Lipid changes in human subcutaneous preadipocytes three days after induction of adipogenic differentiation

Primary preadipocytes from abdominal subcutaneous fat of three adult female donors were grown to confluence in serum-containing growth medium. They were then switched for three days to an adipogenic induction medium containing insulin, dexamethasone, IBMX, thyroxine, biotin and the PPARγ agonist ciglitazone. Lipids from cells at the end of induction were compared with those from the same donors' confluent preadipocytes, using LC-MS/MS with class-specific internal standards.

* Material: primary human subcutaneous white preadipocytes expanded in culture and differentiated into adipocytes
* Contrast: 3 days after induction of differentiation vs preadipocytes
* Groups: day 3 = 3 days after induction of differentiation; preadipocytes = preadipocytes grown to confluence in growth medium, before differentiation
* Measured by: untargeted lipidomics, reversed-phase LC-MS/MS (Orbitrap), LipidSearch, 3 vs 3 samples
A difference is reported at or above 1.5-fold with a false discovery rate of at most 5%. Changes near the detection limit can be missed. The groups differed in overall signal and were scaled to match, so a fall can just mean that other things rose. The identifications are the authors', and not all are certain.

Of 298 compounds tested, 48 were higher and 26 lower in “day 3” than in “preadipocytes”.

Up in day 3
TG 16:1_14:1_16:1: 290×, 3/3 agree; TG 16:1_14:1_18:2: 260×, 3/3 agree; PG 18:1_20:2: 43×, 3/3 agree; TG 16:0_14:1_16:1: 23×, 3/3 agree; TG 16:1_14:0_14:1: 19×, 3/3 agree; TG 16:1_16:1_16:1: 16×, 3/3 agree; TG 16:1_16:1_18:2: 16×, 3/3 agree; PG 16:1_18:1: 15×, 2/2 agree; TG 16:1_16:1_18:1: 13×, 3/3 agree; TG 16:0_16:1_16:1: 13×, 3/3 agree; TG 16:1_16:1_20:3: 13×, 3/3 agree; TG 18:1_18:1_24:2: 11×, 3/3 agree; TG 19:1_18:1_20:2: 7.5×, 3/3 agree; TG 16:1_16:1_17:1: 7.4×, 3/3 agree; TG 16:1_18:1_18:2: 6.7×, 3/3 agree; TG 18:1_18:1_22:1: 6.4×, 3/3 agree; TG 16:1_16:1_18:3: 6.3×, 3/3 agree; TG 16:1_16:1_20:4: 6×, 3/3 agree; TG 16:1_18:1_18:1: 5.9×, 3/3 agree; TG 16:1_12:0_14:0: 5.6×, 3/3 agree; TG 18:1_18:1_22:4: 5.5×, 3/3 agree; TG 16:0_16:1_18:1: 5.5×, 3/3 agree; TG 18:1_18:1_24:1: 5.2×, 3/3 agree; TG 18:1_18:1_22:3: 5.1×, 3/3 agree; TG 18:1_18:1_18:1: 5.1×, 3/3 agree; TG 19:1_18:1_18:1: 5×, 3/3 agree.
TG 17:1_17:1_17:1: 4.8×, 3/3 agree; TG 16:1_18:1_20:3: 4.7×, 3/3 agree; TG 18:1_14:0_14:0: 4.6×, 3/3 agree; TG 19:1_18:1_20:1: 4.5×, 3/3 agree; TG 16:0_16:1_17:1: 4.3×, 3/3 agree; TG 18:1_18:1_18:2: 4.2×, 3/3 agree; TG 20:1_18:1_18:1: 4.1×, 3/3 agree; PG 18:1_20:3: 4×, 3/3 agree; TG 26:1_18:1_18:1: 3.9×, 3/3 agree; TG 16:1_18:1_20:4: 3.8×, 3/3 agree; TG 16:0_9:0_18:1: 3.8×, 3/3 agree; TG 16:1_14:0_14:0: 3.6×, 3/3 agree; TG 18:1_18:1_22:2: 3.6×, 3/3 agree; PG 18:1_18:1: 3×, 3/3 agree; TG 16:0_18:1_18:1: 2.8×, 3/3 agree; TG 18:1_17:1_18:1: 2.7×, 3/3 agree; TG 18:1_17:1_20:3: 2.7×, 3/3 agree; TG 16:0_16:0_16:1: 2.6×, 3/3 agree; DG 18:1_22:3: 2.3×, 3/3 agree; DG 20:1_18:1: 2.2×, 3/3 agree; TG 18:1_18:1_22:6: 2.2×, 3/3 agree; DG 18:1_18:1: 1.9×, 3/3 agree.

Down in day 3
CE 20:4: 16×, 3/3 agree; CE 24:6: 8.7×, 3/3 agree; CE 22:6: 6.1×, 3/3 agree; CE 22:5: 5.5×, 3/3 agree; PC O-16:1_16:0: 3.7×, 3/3 agree; LPC O-16:0: 3.5×, 3/3 agree; CE 18:1: 3.3×, 3/3 agree; CE 22:4: 3.2×, 3/3 agree; PS 18:0_16:0: 2.8×, 3/3 agree; LPC 18:0: 2.7×, 3/3 agree; DG 18:0_16:0: 2.6×, 3/3 agree; PE O-18:0_16:0: 2.4×, 3/3 agree; PE 16:0_20:4: 2.2×, 3/3 agree; PE 17:0_18:1: 2.1×, 3/3 agree.
PS 18:0_20:4: 2×, 3/3 agree; PE 17:1_18:1: 2×, 3/3 agree; PS 18:0_22:4: 2×, 3/3 agree; PI 18:0_20:4: 2×, 3/3 agree; PE O-18:1_22:5: 1.9×, 3/3 agree; PE O-18:0_22:5: 1.9×, 3/3 agree; PI 18:0_22:5: 1.9×, 3/3 agree; PE 18:1_20:4: 1.9×, 3/3 agree; PE O-18:2_22:4: 1.8×, 3/3 agree; PI 16:0_20:4: 1.8×, 3/3 agree; PE 18:0_20:4: 1.7×, 3/3 agree; PS 17:1_18:0: 1.7×, 3/3 agree.

Triacylglycerols carrying palmitoleate (16:1) rise most strongly, in line with early induction of lipogenesis and SCD1 desaturase activity. Cholesteryl esters, especially CE 20:4, CE 24:6 and CE 22:6, fall along with several arachidonate-containing phospholipids. The induction medium as described lacks the fetal calf serum of the growth medium, so part of the cholesteryl ester decline may reflect loss of serum lipoprotein uptake rather than differentiation itself.